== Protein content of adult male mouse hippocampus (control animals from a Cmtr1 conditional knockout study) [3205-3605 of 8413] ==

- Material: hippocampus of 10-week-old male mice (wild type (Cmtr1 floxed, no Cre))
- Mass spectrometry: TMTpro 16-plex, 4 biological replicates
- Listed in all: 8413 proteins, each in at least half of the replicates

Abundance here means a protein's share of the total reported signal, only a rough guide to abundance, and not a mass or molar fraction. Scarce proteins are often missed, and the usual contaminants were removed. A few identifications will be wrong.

Golm2: 56 ppm; Amigo1: 56 ppm; Sephs2: 56 ppm; Myg1: 56 ppm; Rps6ka2: 56 ppm; Mtrex: 55 ppm; Hint3: 55 ppm; Slc9a3r2: 55 ppm; Phlpp1: 55 ppm; Kiaa0319l: 55 ppm; Unc5a: 55 ppm; Cpsf6: 55 ppm; Itgb8: 55 ppm; Anln: 55 ppm; Itih3: 55 ppm; Marcksl1: 55 ppm; Denr: 55 ppm.
Stat3: 55 ppm; Mrps27: 55 ppm; Csmd1: 55 ppm; Frmpd4: 55 ppm; Gna12: 55 ppm; Ptges2: 55 ppm; Slit2: 55 ppm; Dhx36: 55 ppm; Surf1: 55 ppm; Hivep2: 55 ppm; Tmem214: 55 ppm; Tmed2: 55 ppm; Ufl1: 55 ppm; Elavl3: 55 ppm; Oxsm: 55 ppm; Nrp2: 55 ppm; Kcnd3: 55 ppm.
Hdhd3: 55 ppm; Mvp: 55 ppm; Anapc4: 55 ppm; Rab33a: 55 ppm; Eif3h: 54 ppm; Cd2ap: 54 ppm; Dhx57: 54 ppm; Ddhd1: 54 ppm; Dync2h1: 54 ppm; Sec11a: 54 ppm; Zmynd8: 54 ppm; Mrpl19: 54 ppm; Zeb2: 54 ppm; Lrrc8b: 54 ppm; Pgrmc2: 54 ppm; Hace1: 54 ppm; Gorasp2: 54 ppm.
Bpgm: 54 ppm; Becn1: 54 ppm; Ccdc93: 54 ppm; Araf: 54 ppm; Hap1: 54 ppm; Guk1: 54 ppm; Dennd5b: 54 ppm; Slc7a5: 54 ppm; Nfix: 54 ppm; Rbm17: 54 ppm; Arl1: 54 ppm; Maip1: 54 ppm; Ubfd1: 54 ppm; Reep1: 54 ppm; Fam162a: 54 ppm; Epha6: 53 ppm; Atg2a: 53 ppm.
Niban2: 53 ppm; Ester hydrolase C11orf54 homolog (Q91V76): 53 ppm; Nid1: 53 ppm; Coq8a: 53 ppm; Ecsit: 53 ppm; Zwint: 53 ppm; Hook1: 53 ppm; Islr2: 53 ppm; Abhd17b: 53 ppm; Mrpl12: 53 ppm; Tmem132a: 53 ppm; Sec14l1: 53 ppm; Trmt6: 53 ppm; Osbpl10: 53 ppm; Gfm2: 53 ppm; Stoml2: 53 ppm; Erbin: 53 ppm.
Lrrfip1: 53 ppm; H2az2: 53 ppm; Grik2: 53 ppm; Mrpl45: 53 ppm; Rmnd1: 53 ppm; Poldip2: 53 ppm; Rilpl1: 53 ppm; Mtmr9: 53 ppm; Wdr5: 53 ppm; Rps21: 53 ppm; Cyp51a1: 53 ppm; Ggt1: 53 ppm; Fgfr3: 53 ppm; Wdr41: 53 ppm; Acbd5: 53 ppm; Ddx3x: 53 ppm; Stx6: 53 ppm.
Tpm2: 53 ppm; Rpa1: 53 ppm; Gba2: 53 ppm; Elovl4: 53 ppm; Pnkd: 53 ppm; Tbc1d17: 53 ppm; Surf6: 53 ppm; Sdc4: 53 ppm; Mal2: 53 ppm; Miga2: 53 ppm; Tsc22d1: 52 ppm; Zc3h7b: 52 ppm; Tmem33: 52 ppm; Dctn6: 52 ppm; Mrps15: 52 ppm; Mrps31: 52 ppm; Dbi: 52 ppm.
Tor1aip1: 52 ppm; Cc2d1b: 52 ppm; Ergic1: 52 ppm; Cpm: 52 ppm; Exog: 52 ppm; Serpina1d: 52 ppm; Nup160: 52 ppm; Klc4: 52 ppm; Pef1: 52 ppm; Chn1: 52 ppm; Herc4: 52 ppm; Adar: 52 ppm; 2310061I04Rik: 52 ppm; Pcdhgc5: 52 ppm; Srsf5: 52 ppm; Arfip1: 52 ppm; Nrbp1: 52 ppm.
Map4k3: 52 ppm; Xpr1: 52 ppm; Mrs2: 52 ppm; F8a1: 52 ppm; Map4k5: 52 ppm; Mtfr1l: 52 ppm; Zbtb8os: 52 ppm; Smarcd1: 52 ppm; Mfsd4a: 52 ppm; Fis1: 52 ppm; Psd2: 52 ppm; Ogfod1: 52 ppm; Nup54: 52 ppm; Ca8: 52 ppm; Ndufa1: 52 ppm; Nagk: 52 ppm; Tomm5: 52 ppm.
Capza1: 52 ppm; Tmod3: 52 ppm; Fxyd6: 52 ppm; Gm3839: 52 ppm; Jcad: 52 ppm; Ssh2: 52 ppm; Stt3a: 52 ppm; Cyp2d22: 52 ppm; Slc2a13: 52 ppm; Sco1: 52 ppm; Pigk: 52 ppm; Ferry3: 52 ppm; Gprc5b: 52 ppm; Hccs: 52 ppm; Mef2d: 52 ppm; Poglut1: 52 ppm; Fgf12: 51 ppm.
Glrx5: 51 ppm; Lrrc8c: 51 ppm; Pip5k1b: 51 ppm; Nup155: 51 ppm; Sidt1: 51 ppm; Naaa: 51 ppm; Abhd3: 51 ppm; Cpsf2: 51 ppm; Ppp2r2c: 51 ppm; Gyg1: 51 ppm; Wwp1: 51 ppm; Nup62: 51 ppm; Dpp7: 51 ppm; Qrich1: 51 ppm; Vps39: 51 ppm; Ncstn: 51 ppm; Emc7: 51 ppm.
Abhd14b: 51 ppm; Ppm1l: 51 ppm; Rprd1a: 51 ppm; Sap18: 51 ppm; Necab1: 51 ppm; Micos13: 51 ppm; Sema4a: 51 ppm; Slc7a8: 51 ppm; Fn1: 51 ppm; Chmp2b: 51 ppm; Fbxo3: 51 ppm; Cdk11b: 51 ppm; Anks1: 51 ppm; Gmpr2: 51 ppm; Pik3c2a: 51 ppm; Mrpl46: 51 ppm; Pbdc1: 50 ppm.
Kif3c: 50 ppm; Aldh1l2: 50 ppm; Vti1b: 50 ppm; Pcdh7: 50 ppm; Etnk1: 50 ppm; Zswim8: 50 ppm; Tbcc: 50 ppm; Mdga1: 50 ppm; Fgb: 50 ppm; Eml4: 50 ppm; Vps36: 50 ppm; Msh3: 50 ppm; Abca5: 50 ppm; Thumpd3: 50 ppm; Mtr: 50 ppm; Srsf11: 50 ppm; Ptpn5: 50 ppm.
Cpne5: 50 ppm; Nol3: 50 ppm; Ddi2: 50 ppm; Hsd17b12: 50 ppm; Cstf2t: 50 ppm; Ccdc136: 50 ppm; Ccdc127: 50 ppm; Rpl36: 50 ppm; Rab30: 50 ppm; Acp6: 50 ppm; Hdac2: 50 ppm; Trip12: 50 ppm; Ralbp1: 50 ppm; Mogs: 50 ppm; Slc17a6: 50 ppm; Lmtk2: 50 ppm; Myof: 50 ppm.
Pde4d: 49 ppm; Atg9a: 49 ppm; Sympk: 49 ppm; Abcb10: 49 ppm; Safb2: 49 ppm; Hid1: 49 ppm; Mcat: 49 ppm; Commd2: 49 ppm; Mrpl1: 49 ppm; Kyat1: 49 ppm; Clpp: 49 ppm; Gng12: 49 ppm; Slc2a1: 49 ppm; Cpped1: 49 ppm; Prickle1: 49 ppm; Gigyf1: 49 ppm; Armc10: 49 ppm.
Ctnnbl1: 49 ppm; Mtmr3: 49 ppm; Ehd2: 49 ppm; Fnbp1l: 49 ppm; Gnai3: 49 ppm; Mertk: 49 ppm; Agfg2: 49 ppm; Ctr9: 49 ppm; Arap2: 49 ppm; Ncbp1: 49 ppm; Dzank1: 49 ppm; Map4k4: 49 ppm; Eml1: 49 ppm; Uckl1: 49 ppm; Abca2: 49 ppm; Mettl7a1: 49 ppm; Chmp7: 49 ppm.
Mettl26: 49 ppm; Crtc1: 49 ppm; Tbc1d7: 49 ppm; Sars2: 49 ppm; Dcps: 49 ppm; Hmgcs2: 49 ppm; Clcn6: 49 ppm; Ghitm: 49 ppm; Rnf31: 49 ppm; Tada1: 49 ppm; Dmap1: 49 ppm; Cisd2: 49 ppm; Gpr162: 49 ppm; Fgd4: 49 ppm; Cryab: 49 ppm; Dtymk: 49 ppm; Plin3: 48 ppm.
Prkag1: 48 ppm; Il1rapl1: 48 ppm; Cars2: 48 ppm; Bnip1: 48 ppm; Katnb1: 48 ppm; Kcnj10: 48 ppm; Serpinb9: 48 ppm; Sgsm2: 48 ppm; Bles03: 48 ppm; Akap6: 48 ppm; Rab15: 48 ppm; Cnot10: 48 ppm; Eif1b: 48 ppm; P2ry12: 48 ppm; Slc4a1: 48 ppm; Ano8: 48 ppm; Rdh11: 48 ppm.
Thbs4: 48 ppm; Cnnm1: 48 ppm; Atpaf1: 48 ppm; Insr: 48 ppm; Rab9b: 48 ppm; Pcm1: 48 ppm; Actr1b: 48 ppm; Mtss2: 48 ppm; Nacad: 48 ppm; Gatd1: 48 ppm; Ube2e3: 48 ppm; Smg6: 48 ppm; Tspyl4: 48 ppm; Frmd4a: 48 ppm; Ist1: 48 ppm; Mtmr6: 48 ppm; Dcaf8: 48 ppm.
Ubac1: 48 ppm; Mrps23: 48 ppm; Map3k7: 48 ppm; Ptgds: 48 ppm; Prr36: 48 ppm; Qrsl1: 48 ppm; Celf3: 47 ppm; Gprin3: 47 ppm; Mrpl3: 47 ppm; Sec11c: 47 ppm; Dhx29: 47 ppm; Chmp1b1: 47 ppm; Tubb1: 47 ppm; Fam234b: 47 ppm; Parvb: 47 ppm; Rapgef1: 47 ppm; Sema4b: 47 ppm.
Tmeff1: 47 ppm; Coa7: 47 ppm; Snw1: 47 ppm; Rsf1: 47 ppm; Seh1l: 47 ppm; Cryl1: 47 ppm; Slc22a23: 47 ppm; Dhdh: 47 ppm; Ctif: 47 ppm; Wrnip1: 47 ppm; UPF0729 protein C18orf32 homolog (Q91WE4): 47 ppm; Ythdc2: 47 ppm; Lrrtm1: 47 ppm; Znf148: 47 ppm; Gpat4: 47 ppm; Astn2: 47 ppm; Wapl: 47 ppm.
Mrpl47: 47 ppm; Ublcp1: 47 ppm; Usp34: 47 ppm; Prph: 47 ppm; Cbx3: 47 ppm; Ubr5: 46 ppm; Gstz1: 46 ppm; Pex5: 46 ppm; Dnajc9: 46 ppm; Ldah: 46 ppm; Rimoc1: 46 ppm; Senp7: 46 ppm; Golga1: 46 ppm; Xrn1: 46 ppm; Ptpdc1: 46 ppm; Cacng3: 46 ppm; Gcsh: 46 ppm.
Cox7b: 46 ppm; Gcdh: 46 ppm; Slc4a3: 46 ppm; Cog5: 46 ppm; Ctdp1: 46 ppm; Mtco1: 46 ppm; Brap: 46 ppm; Selenoo: 46 ppm; Adrm1: 46 ppm; Slc25a15: 46 ppm; Alg5: 46 ppm; Mrpl21: 46 ppm; Celf4: 46 ppm; Tra2a: 46 ppm; Npl: 46 ppm; Bckdhb: 46 ppm; Get4: 46 ppm.
2210010C04Rik: 46 ppm; Eif3g: 46 ppm; Nf2: 46 ppm; Ybx1: 46 ppm; Apoo: 46 ppm; Cdk13: 45 ppm; Rprd1b: 45 ppm; Cnpy3: 45 ppm; Mrpl58: 45 ppm; Stk32c: 45 ppm.